# Biotin synthase (RHTO_00205), Rhodotorula toruloides

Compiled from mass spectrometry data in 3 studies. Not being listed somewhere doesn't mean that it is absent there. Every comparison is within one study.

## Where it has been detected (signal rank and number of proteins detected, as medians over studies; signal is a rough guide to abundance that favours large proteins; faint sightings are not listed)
* cultured cells  #660 of 2800 (3 studies, 620 to 880)

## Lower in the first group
* xylose vs glucose as sole carbon source, in Rhodotorula toruloides CBS 14 cells grown in batch bioreactor cultures under nitrogen limitation: 1.6× (n=3)
* 120 h stationary phase vs 48 h exponential phase, in Rhodotorula toruloides cells grown on xylose in batch bioreactors: 2.8× (n=3)
* 168 h late stationary phase vs 48 h exponential phase, in Rhodotorula toruloides cells grown on xylose in batch bioreactors: 4.2× (n=3)